Title: Salmo salar Thymosin beta (TYB12)

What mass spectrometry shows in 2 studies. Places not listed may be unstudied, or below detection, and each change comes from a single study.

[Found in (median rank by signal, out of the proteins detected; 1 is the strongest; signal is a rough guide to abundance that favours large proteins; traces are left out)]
  skin mucus [rank 22 of 860 (1 study)]
  telencephalon [rank 650 of 9700 (1 study)]
  optic tectum [rank 1100 of 9400 (1 study)]
  cerebellum [rank 1100 of 9300 (1 study)]
  medulla oblongata [rank 1300 of 9100 (1 study)]
  pituitary gland [rank 2300 of 9400 (1 study)]